## Tdrd1 (Tudor domain containing 1) in Rattus norvegicus [D4A3N0]

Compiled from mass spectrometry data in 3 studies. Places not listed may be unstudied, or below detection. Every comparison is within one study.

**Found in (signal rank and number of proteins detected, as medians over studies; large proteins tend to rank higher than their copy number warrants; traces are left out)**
spermatocytes [#500 of 4300 (1 study)]
spermatids [#1200 of 4200 (1 study)]
testis [#1300 of 4400 (2 studies, 1200 to 1400)]
Sertoli cells [#2600 of 4400 (1 study)]

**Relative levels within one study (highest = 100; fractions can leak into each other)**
testis 100

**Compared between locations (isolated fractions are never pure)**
testis vs kidney — Rattus norvegicus — quantified only in testis (n=4)